# Caenorhabditis elegans lap-2 (Putative aminopeptidase W07G4.4)

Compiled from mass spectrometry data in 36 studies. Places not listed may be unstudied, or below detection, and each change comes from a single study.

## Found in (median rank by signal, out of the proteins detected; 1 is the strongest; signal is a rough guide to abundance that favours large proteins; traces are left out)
dauer larva	rank 200 of 3100 (1 study)
embryo	rank 170 of 1900 (1 study)
whole organism	rank 260 of 4100 (6 studies, 240 to 480)
whole animal	rank 260 of 4300 (5 studies, 68 to 840)
whole body	rank 300 of 4900 (10 studies, middle half 170 to 370)
gravid adult	rank 250 of 3400 (1 study)
gonad	rank 240 of 2500 (1 study)
L4 larva	rank 320 of 3800 (2 studies, 280 to 360)
young adult	rank 330 of 3000 (4 studies, 120 to 400)
whole worm	rank 250 of 1400 (1 study)
larva	rank 390 of 3300 (1 study)
intestine	rank 340 of 2100 (1 study)
adult worm	rank 460 of 2100 (1 study)
germline	rank 380 of 720 (1 study)

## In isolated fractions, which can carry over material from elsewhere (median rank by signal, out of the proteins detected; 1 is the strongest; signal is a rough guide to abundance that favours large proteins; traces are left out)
whole-animal lysate, soluble fraction	rank 150 of 4000 (1 study)
whole animal, insoluble fraction	rank 260 of 3900 (1 study)
whole animal, polysomes	rank 740 of 2900 (1 study)
L4 larva, mitochondria	rank 1100 of 5900 (1 study)

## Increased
day 5 vs day 1 of adulthood, wild type [whole adult C. elegans worms]: 2.5-fold (n=4)
cisplatin (300 ug/ml, 6 h) vs untreated [1-day-old adult Caenorhabditis elegans wild-type worms]: 1.3-fold (n=4)

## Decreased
L3 larvae (exiting dauer) vs dauer larvae [whole daf-2(e1370) mutant Caenorhabditis elegans larvae]: 2.2-fold (n=3)

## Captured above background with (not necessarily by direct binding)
PID-1 immunoprecipitation from wild type vs from pid-1 mutant [anti-PID-1 immunoprecipitations from nongravid adult Caenorhabditis elegans extracts]: 3.1-fold (n=4)

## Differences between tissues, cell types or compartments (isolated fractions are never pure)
gonad vs intestine, tissue pooled from five worms [Caenorhabditis elegans]: 1.7-fold lower (n=4)